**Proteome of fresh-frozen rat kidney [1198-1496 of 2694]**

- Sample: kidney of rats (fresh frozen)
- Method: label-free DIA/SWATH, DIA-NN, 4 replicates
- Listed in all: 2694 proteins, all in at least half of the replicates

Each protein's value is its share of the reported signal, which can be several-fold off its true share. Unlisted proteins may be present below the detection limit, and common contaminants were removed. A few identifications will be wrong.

Cd2ap (CD2-associated protein): 47 ppm; Septin11 (Septin-11): 47 ppm; Itpr1 (Inositol 1,4,5-trisphosphate-gated calcium channel ITPR1): 47 ppm; Slc26a1 (Sulfate anion transporter 1): 47 ppm; Sbds (Ribosome maturation protein SBDS): 47 ppm; Ada (Adenosine deaminase): 47 ppm; Mbnl2 (Muscleblind-like protein 2): 47 ppm; Nagk (N-acetyl-D-glucosamine kinase): 47 ppm.
Slc2a1 (Solute carrier family 2, facilitated glucose transporter member 1): 47 ppm; Arf5 (ADP-ribosylation factor 5): 46 ppm; S100a4 (Protein S100-A4): 46 ppm; Coro1a (Coronin-1A): 46 ppm; Gprc5c (G-protein coupled receptor family C group 5 member C): 46 ppm; Sarnp (SAP domain-containing ribonucleoprotein): 46 ppm; Fkbp4 (Peptidyl-prolyl cis-trans isomerase FKBP4): 46 ppm; Acly (ATP-citrate synthase): 46 ppm.
Hsd17b12 (Very-long-chain 3-oxoacyl-CoA reductase): 46 ppm; Septin9 (Septin-9): 46 ppm; Stx12 (Syntaxin-12): 46 ppm; Gamt (Guanidinoacetate N-methyltransferase): 46 ppm; Acox3 (Peroxisomal acyl-coenzyme A oxidase 3): 46 ppm; Slc15a2 (Solute carrier family 15 member 2): 46 ppm; Col5a1 (Collagen alpha-1(V) chain): 46 ppm; ifitm3 (Interferon-induced transmembrane protein 3): 46 ppm.
Hspb1 (Heat shock protein beta-1): 46 ppm; Dbnl (Drebrin-like protein): 45 ppm; Rnase4 (Ribonuclease 4): 45 ppm; Mlycd (Malonyl-CoA decarboxylase, mitochondrial): 45 ppm; Rab21 (Ras-related protein Rab-21): 45 ppm; Gna11 (Guanine nucleotide-binding protein subunit alpha-11): 45 ppm; Srsf5 (Serine/arginine-rich splicing factor 5): 45 ppm; Cyb5b (Cytochrome b5 type B): 45 ppm.
Nme1 (Nucleoside diphosphate kinase A): 45 ppm; Pgrmc2 (Membrane-associated progesterone receptor component 2): 45 ppm; Clic5 (Chloride intracellular channel protein 5): 45 ppm; Slc6a8 (Sodium- and chloride-dependent creatine transporter 1): 45 ppm; Slc25a25 (Mitochondrial adenyl nucleotide antiporter SLC25A25): 45 ppm; Sec13 (Protein SEC13 homolog): 45 ppm; Pgp (Glycerol-3-phosphate phosphatase): 45 ppm; Flot1 (Flotillin-1): 45 ppm.
Cdc37 (Hsp90 co-chaperone Cdc37): 45 ppm; Ncln (BOS complex subunit NCLN): 45 ppm; Dnajb11 (DnaJ homolog subfamily B member 11): 45 ppm; Nubp2 (Cytosolic Fe-S cluster assembly factor NUBP2): 45 ppm; Msrb2 (Methionine-R-sulfoxide reductase B2, mitochondrial): 45 ppm; Qars1 (Glutamine--tRNA ligase): 45 ppm; Acot8 (Acyl-coenzyme A thioesterase 8): 44 ppm; Tomm40 (Mitochondrial import receptor subunit TOM40 homolog): 44 ppm.
Cd36 (Platelet glycoprotein 4): 44 ppm; Pdcd10 (Programmed cell death protein 10): 44 ppm; Pts (6-pyruvoyl tetrahydrobiopterin synthase): 44 ppm; Ppp1r7 (Protein phosphatase 1 regulatory subunit 7): 44 ppm; Atp6ap1 (V-type proton ATPase subunit S1): 44 ppm; Ssr4 (Translocon-associated protein subunit delta): 44 ppm; Psmb3 (Proteasome subunit beta type-3): 44 ppm; Cops8 (COP9 signalosome complex subunit 8): 44 ppm.
Pdcd6 (Programmed cell death protein 6): 44 ppm; Hnrnph1 (Heterogeneous nuclear ribonucleoprotein H): 44 ppm; Atp1a3 (Sodium/potassium-transporting ATPase subunit alpha-3): 44 ppm, found in 2 of 4; Eif3j (Eukaryotic translation initiation factor 3 subunit J): 44 ppm; Nudt2 (Bis(5'-nucleosyl)-tetraphosphatase [asymmetrical]): 44 ppm; Gps1 (COP9 signalosome complex subunit 1): 44 ppm; Serbp1 (SERPINE1 mRNA-binding protein 1): 44 ppm; Akr1c9 (3-alpha-hydroxysteroid dehydrogenase): 44 ppm.
Eif3g (Eukaryotic translation initiation factor 3 subunit G): 43 ppm; Timm21 (Mitochondrial import inner membrane translocase subunit Tim21): 43 ppm; Cavin1 (Caveolae-associated protein 1): 43 ppm; Tcea1 (Transcription elongation factor A protein 1): 43 ppm; Isoc2 (Isochorismatase domain-containing protein 2): 43 ppm; Bckdk (Branched-chain alpha-ketoacid dehydrogenase kinase): 43 ppm; Eif5 (Eukaryotic translation initiation factor 5): 43 ppm; Pdp2 ([Pyruvate dehydrogenase [acetyl-transferring]]-phosphatase 2, mitochondrial): 43 ppm.
Tinagl1 (Tubulointerstitial nephritis antigen-like): 43 ppm; Ssbp1 (Single-stranded DNA-binding protein, mitochondrial): 43 ppm; Csnk2b (Casein kinase II subunit beta): 43 ppm; Hmgn5 (High mobility group nucleosome-binding domain-containing protein 5): 43 ppm; Slc2a2 (Solute carrier family 2, facilitated glucose transporter member 2): 43 ppm; Bag6 (Large proline-rich protein BAG6): 43 ppm; Mapk3 (Mitogen-activated protein kinase 3): 43 ppm; Fabp4 (Fatty acid-binding protein, adipocyte): 42 ppm.
Aldh16a1 (Aldehyde dehydrogenase family 16 member A1): 42 ppm; Strap (Serine-threonine kinase receptor-associated protein): 42 ppm; Npl (N-acetylneuraminate lyase): 42 ppm; Ppp3ca (Protein phosphatase 3 catalytic subunit alpha): 42 ppm; Pycr3 (Pyrroline-5-carboxylate reductase 3): 42 ppm; Eml2 (Echinoderm microtubule-associated protein-like 2): 42 ppm; Plpp3 (Phospholipid phosphatase 3): 42 ppm; Pdap1 (28 kDa heat- and acid-stable phosphoprotein): 42 ppm.
Reep5 (Receptor expression-enhancing protein 5): 42 ppm; Pfn2 (Profilin-2): 42 ppm; Tomm22 (Mitochondrial import receptor subunit TOM22 homolog): 42 ppm; Snx27 (Sorting nexin-27): 42 ppm; Atp5if1 (ATPase inhibitor, mitochondrial): 42 ppm; Ugt2b1 (UDP-glucuronosyltransferase 2B1): 42 ppm, found in 3 of 4; Etf1 (Eukaryotic peptide chain release factor subunit 1): 42 ppm; Matr3 (Matrin-3): 41 ppm.
Ncstn (Nicastrin): 41 ppm; Dynll2 (Dynein light chain 2, cytoplasmic): 41 ppm; Ngfg (Kallikrein-1): 41 ppm; Sult1b1 (Sulfotransferase 1B1): 41 ppm; Slc16a1 (Monocarboxylate transporter 1): 41 ppm; Afm (Afamin): 41 ppm; Ube2i (SUMO-conjugating enzyme UBC9): 41 ppm; Exoc4 (Exocyst complex component 4): 41 ppm.
Capn3 (Calpain-3): 40 ppm, found in 2 of 4; Rab10 (Ras-related protein Rab-10): 40 ppm; Aip (AH receptor-interacting protein): 40 ppm; Ubqln1 (Ubiquilin-1): 40 ppm; Lyrm7 (Complex III assembly factor LYRM7): 40 ppm; Ssb (Lupus La protein homolog): 40 ppm; Aldh3a2 (Aldehyde dehydrogenase family 3 member A2): 40 ppm; Dnajc3 (DnaJ homolog subfamily C member 3): 40 ppm.
Coq8a (Atypical kinase COQ8A, mitochondrial): 40 ppm; Magoh (Protein mago nashi homolog): 40 ppm; Atp2b1 (Plasma membrane calcium-transporting ATPase 1): 40 ppm; Rmdn3 (Regulator of microtubule dynamics protein 3): 40 ppm; Dpysl4 (Dihydropyrimidinase-related protein 4): 40 ppm, found in 3 of 4; Atp6v0d2 (V-type proton ATPase subunit d 2): 40 ppm; Phyhd1 (Phytanoyl-CoA dioxygenase domain-containing protein 1): 40 ppm; Espn (Espin): 40 ppm.
Nudt5 (ADP-sugar pyrophosphatase): 40 ppm; Ctss (Cathepsin S): 40 ppm; Nat8f1 (N-acetyltransferase 8F1): 40 ppm; Fkbp9 (Peptidyl-prolyl cis-trans isomerase FKBP9): 40 ppm; Psmd9 (26S proteasome non-ATPase regulatory subunit 9): 39 ppm; Nap1l1 (Nucleosome assembly protein 1-like 1): 39 ppm; Myl9 (Myosin regulatory light polypeptide 9): 39 ppm; Mecr (Enoyl-[acyl-carrier-protein] reductase, mitochondrial): 39 ppm.
Stxbp2 (Syntaxin-binding protein 2): 39 ppm; Golga5 (Golgin subfamily A member 5): 39 ppm; Rbm47 (RNA-binding protein 47): 39 ppm; Lancl1 (Glutathione S-transferase LANCL1): 38 ppm; Fmo5 (Flavin-containing monooxygenase 5): 38 ppm; Marcks (Myristoylated alanine-rich C-kinase substrate): 38 ppm; Stk39 (STE20/SPS1-related proline-alanine-rich protein kinase): 38 ppm; Gmps (GMP synthase [glutamine-hydrolyzing]): 38 ppm.
Ren1 (Renin): 38 ppm; Pgam5 (Serine/threonine-protein phosphatase PGAM5, mitochondrial): 38 ppm; Gphn (Gephyrin): 38 ppm; Hmgn2 (Non-histone chromosomal protein HMG-17): 38 ppm; Dmd (Dystrophin): 38 ppm; Coro7 (Coronin-7): 38 ppm; Pitpna (Phosphatidylinositol transfer protein alpha isoform): 38 ppm; Eif3e (Eukaryotic translation initiation factor 3 subunit E): 38 ppm.
Crkl (Crk-like protein): 38 ppm; Eif3d (Eukaryotic translation initiation factor 3 subunit D): 37 ppm; Rbmxl1 (RNA binding motif protein, X-linked-like-1): 37 ppm; Amdhd2 (N-acetylglucosamine-6-phosphate deacetylase): 37 ppm; Rala (Ras-related protein Ral-A): 37 ppm; Mpp2 (MAGUK p55 subfamily member 2): 37 ppm; Ppp1cb (Serine/threonine-protein phosphatase PP1-beta catalytic subunit): 37 ppm; Plgrkt (Plasminogen receptor (KT)): 37 ppm.
Fdxr (NADPH:adrenodoxin oxidoreductase, mitochondrial): 37 ppm; Hdhd2 (Haloacid dehalogenase-like hydrolase domain-containing protein 2): 37 ppm; Tmem109 (Voltage-gated monoatomic cation channel TMEM109): 37 ppm; Enpp3 (Ectonucleotide pyrophosphatase/phosphodiesterase family member 3): 37 ppm; Pak2 (Serine/threonine-protein kinase PAK 2): 37 ppm; Zwint (Outer kinetochore KNL1 complex subunit ZWINT): 37 ppm; Hgs (Hepatocyte growth factor-regulated tyrosine kinase substrate): 37 ppm; Abcb8 (Mitochondrial potassium channel ATP-binding subunit): 37 ppm.
Nadk2 (NAD kinase 2, mitochondrial): 37 ppm; Tsfm (Elongation factor Ts, mitochondrial): 37 ppm; Gsta6 (Glutathione S-transferase A6): 37 ppm; Sfxn3 (Sideroflexin-3): 37 ppm; Csde1 (Cold shock domain-containing protein E1): 37 ppm; Arl1 (ADP-ribosylation factor-like protein 1): 36 ppm; Kcnh3 (Voltage-gated inwardly rectifying potassium channel KCNH3): 36 ppm; Cast (Calpastatin): 36 ppm.
Scn4a (Sodium channel protein type 4 subunit alpha): 36 ppm, found in 3 of 4; Dnah5 (Dynein axonemal heavy chain 5): 36 ppm; Rabggta (Geranylgeranyl transferase type-2 subunit alpha): 36 ppm; Cyb5r1 (NADH-cytochrome b5 reductase 1): 36 ppm; Abi1 (Abl interactor 1): 36 ppm; Aarsd1 (Alanyl-tRNA editing protein Aarsd1): 36 ppm; Acot7 (Cytosolic acyl coenzyme A thioester hydrolase): 36 ppm; Capn1 (Calpain-1 catalytic subunit): 36 ppm.
Iqcd (Dynein regulatory complex protein 10): 36 ppm, found in 3 of 4; Agrn (Agrin): 36 ppm; Nudt21 (Cleavage and polyadenylation specificity factor subunit 5): 36 ppm; Pip4k2c (Phosphatidylinositol 5-phosphate 4-kinase type-2 gamma): 36 ppm; Mpi (Mannose-6-phosphate isomerase): 36 ppm; Nedd4 (E3 ubiquitin-protein ligase NEDD4): 36 ppm; F11r (Junctional adhesion molecule A): 36 ppm; Ghitm (Growth hormone-inducible transmembrane protein): 35 ppm.
Gna13 (Guanine nucleotide-binding protein subunit alpha-13): 35 ppm; Des (Desmin): 35 ppm; Stx3 (Syntaxin-3): 35 ppm; Eif3h (Eukaryotic translation initiation factor 3 subunit H): 35 ppm; Lgals3 (Galectin-3): 35 ppm; Cdh1 (Cadherin-1): 34 ppm; Prkra (Interferon-inducible double-stranded RNA-dependent protein kinase activator A): 34 ppm; Aspg (60 kDa lysophospholipase): 34 ppm, found in 3 of 4.
Ruvbl1 (RuvB-like 1): 34 ppm; Txn2 (Thioredoxin, mitochondrial): 34 ppm; Tmem11 (Transmembrane protein 11, mitochondrial): 34 ppm; Rbbp9 (Serine hydrolase RBBP9): 34 ppm; Cmas (N-acylneuraminate cytidylyltransferase): 34 ppm; Fdx1 (Adrenodoxin, mitochondrial): 34 ppm; Ccdc51 (Mitochondrial potassium channel): 34 ppm; Grm1 (Metabotropic glutamate receptor 1): 34 ppm.
Pdilt (Protein disulfide-isomerase-like protein of the testis): 34 ppm, found in 3 of 4; Cops3 (COP9 signalosome complex subunit 3): 34 ppm; Tmed2 (Transmembrane emp24 domain-containing protein 2): 34 ppm; Tm9sf2 (Transmembrane 9 superfamily member 2): 34 ppm; Chmp3 (Charged multivesicular body protein 3): 34 ppm; Aars2 (Alanine--tRNA ligase, mitochondrial): 34 ppm; Rabif (Guanine nucleotide exchange factor MSS4): 34 ppm; Chordc1 (Cysteine and histidine-rich domain-containing protein 1): 34 ppm.
Ppif (Peptidyl-prolyl cis-trans isomerase F, mitochondrial): 33 ppm; Fam136a (Protein FAM136A): 33 ppm; Armc10 (Armadillo repeat-containing protein 10): 33 ppm; Taco1 (Translational activator of cytochrome c oxidase 1): 33 ppm; Grb2 (Growth factor receptor-bound protein 2): 33 ppm; Olfml1 (Olfactomedin-like protein 1): 33 ppm; Gchfr (GTP cyclohydrolase 1 feedback regulatory protein): 33 ppm; Slc22a12 (Solute carrier family 22 member 12): 33 ppm.
Dctn1 (Dynactin subunit 1): 33 ppm; Mogs (Mannosyl-oligosaccharide glucosidase): 33 ppm; Magt1 (Dolichyl-diphosphooligosaccharide--protein glycosyltransferase subunit MAGT1): 33 ppm; P20762 (Ig gamma-2C chain C region): 33 ppm; Gpr15lg (Protein GPR15LG): 33 ppm; Stxbp1 (Syntaxin-binding protein 1): 33 ppm; Snrnp200 (U5 small nuclear ribonucleoprotein 200 kDa helicase): 33 ppm; Emc8 (ER membrane protein complex subunit 8): 33 ppm.
Tfam (Transcription factor A, mitochondrial): 33 ppm; Rraga (Ras-related GTP-binding protein A): 33 ppm; Sae1 (SUMO-activating enzyme subunit 1): 33 ppm; Dnm3 (Dynamin-3): 33 ppm, found in 3 of 4; Septin8 (Septin-8): 33 ppm; Aldh5a1 (Succinate-semialdehyde dehydrogenase, mitochondrial): 33 ppm; Atp6v1c2 (V-type proton ATPase subunit C 2): 32 ppm; Slc8a1 (Sodium/calcium exchanger 1): 32 ppm.
As3mt (Arsenite methyltransferase): 32 ppm; Tmed5 (Transmembrane emp24 domain-containing protein 5): 32 ppm; Rpl29 (Large ribosomal subunit protein eL29): 32 ppm; Smad5 (Mothers against decapentaplegic homolog 5): 32 ppm; Vps25 (Vacuolar protein-sorting-associated protein 25): 32 ppm; Arfip1 (Arfaptin-1): 32 ppm; Scarb2 (Lysosome membrane protein 2): 32 ppm; Cd63 (CD63 antigen): 32 ppm, found in 3 of 4.
Rab9a (Ras-related protein Rab-9A): 32 ppm; Akr1c15 (Aldo-keto reductase family 1 member C15): 32 ppm; Itih3 (Inter-alpha-trypsin inhibitor heavy chain H3): 32 ppm; Eloc (Elongin-C): 32 ppm; Pdlim1 (PDZ and LIM domain protein 1): 32 ppm; Mrpl38 (Large ribosomal subunit protein mL38): 32 ppm; Uggt1 (UDP-glucose:glycoprotein glucosyltransferase 1): 32 ppm; Gpm6a (Neuronal membrane glycoprotein M6-a): 32 ppm.
Copg2 (Coatomer subunit gamma-2): 32 ppm; Arpp19 (cAMP-regulated phosphoprotein 19): 32 ppm; Arhgap17 (Rho GTPase-activating protein 17): 32 ppm; Osbpl1a (Oxysterol-binding protein-related protein 1): 32 ppm; Adrm1 (Proteasomal ubiquitin receptor ADRM1): 32 ppm; Celf1 (CUGBP Elav-like family member 1): 32 ppm; Fxn (Frataxin, mitochondrial): 32 ppm; Cops2 (COP9 signalosome complex subunit 2): 32 ppm.
Prmt1 (Protein arginine N-methyltransferase 1): 32 ppm; Ykt6 (Synaptobrevin homolog YKT6): 32 ppm; Tmem176a (Transmembrane protein 176A): 32 ppm; Mecp2 (Methyl-CpG-binding protein 2): 32 ppm; Dync1li1 (Cytoplasmic dynein 1 light intermediate chain 1): 31 ppm; Ppp1r1a (Protein phosphatase 1 regulatory subunit 1A): 31 ppm; Prpf6 (Pre-mRNA-processing factor 6): 31 ppm; Stk3 (Serine/threonine-protein kinase 3): 31 ppm.
H1-1 (Histone H1.1): 31 ppm; Aasdhppt (L-aminoadipate-semialdehyde dehydrogenase-phosphopantetheinyl transferase): 31 ppm; Cdv3 (Protein CDV3 homolog): 31 ppm; Coq5 (2-methoxy-6-polyprenyl-1,4-benzoquinol methylase, mitochondrial): 31 ppm; Mri1 (Methylthioribose-1-phosphate isomerase): 31 ppm; Pitpnb (Phosphatidylinositol transfer protein beta isoform): 31 ppm; Epcam (Epithelial cell adhesion molecule): 31 ppm; Eps8 (Epidermal growth factor receptor kinase substrate 8): 31 ppm.
Enpp1 (Ectonucleotide pyrophosphatase/phosphodiesterase family member 1): 31 ppm; Urod (Uroporphyrinogen decarboxylase): 31 ppm; Slc13a2 (Solute carrier family 13 member 2): 31 ppm, found in 2 of 4; Spryd4 (SPRY domain-containing protein 4): 31 ppm; Fmo2 (Dimethylaniline monooxygenase [N-oxide-forming] 2): 31 ppm; Pcyt2 (Ethanolamine-phosphate cytidylyltransferase): 31 ppm; Syn2 (Synapsin-2): 31 ppm; Ampd2 (AMP deaminase 2): 31 ppm.
Macf1 (Microtubule-actin cross-linking factor 1): 31 ppm; Preb (Guanine nucleotide-exchange factor SEC12): 31 ppm; Thop1 (Thimet oligopeptidase): 31 ppm; Cdh2 (Cadherin-2): 31 ppm; Glmp (Glycosylated lysosomal membrane protein): 31 ppm; Slc47a1 (Multidrug and toxin extrusion protein 1): 31 ppm; Tmx2 (Thioredoxin-related transmembrane protein 2): 31 ppm; Hdac1 (Histone deacetylase 1): 30 ppm.
Lima1 (LIM domain and actin-binding protein 1): 30 ppm; Tsnax (Translin-associated protein X): 30 ppm; Ehd2 (EH domain-containing protein 2): 30 ppm; Anp32e (Acidic leucine-rich nuclear phosphoprotein 32 family member E): 30 ppm; Adam10 (Disintegrin and metalloproteinase domain-containing protein 10): 30 ppm; Rheb (GTP-binding protein Rheb): 30 ppm; Mipep (Mitochondrial intermediate peptidase): 30 ppm; Vamp7 (Vesicle-associated membrane protein 7): 30 ppm.
Hmgb2 (High mobility group protein B2): 30 ppm; Ccdc90b (Coiled-coil domain-containing protein 90B, mitochondrial): 30 ppm; Manf (Mesencephalic astrocyte-derived neurotrophic factor): 30 ppm.